Putative outer membrane receptor (BT_1939) in Bacteroides thetaiotaomicron

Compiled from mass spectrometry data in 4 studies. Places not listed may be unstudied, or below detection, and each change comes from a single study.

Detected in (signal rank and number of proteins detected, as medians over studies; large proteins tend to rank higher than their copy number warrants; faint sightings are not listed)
- cultured cells | no. 990 of 2000 (2 studies, 940 to 1000)

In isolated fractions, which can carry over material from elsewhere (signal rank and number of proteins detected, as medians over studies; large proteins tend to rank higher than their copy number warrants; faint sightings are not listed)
- cultured cells, membranes | no. 350 of 3200 (1 study)

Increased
- glucose-6-phosphate dehydrogenase (BT1221) deletion vs wild type [outer membrane vesicles from cultures of Bacteroides thetaiotaomicron VPI-5482]: 2.8-fold (n=5)

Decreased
- bamH deletion vs wild type [total membrane fraction of Bacteroides thetaiotaomicron VPI-5482 cultured anaerobically in rich medium]: 9.8-fold (n=3)
- BT1221 (G6PDH) deletion vs wild type [whole cells of Bacteroides thetaiotaomicron VPI-5482]: 3.4-fold (n=6)
- rokA (glucokinase) deletion vs wild type [whole cells of Bacteroides thetaiotaomicron VPI-5482]: 2.5-fold (n=5)
- rokA deletion in ppGpp0 background vs ppGpp0 alone [whole cells of Bacteroides thetaiotaomicron VPI-5482]: 1.8-fold (n=6)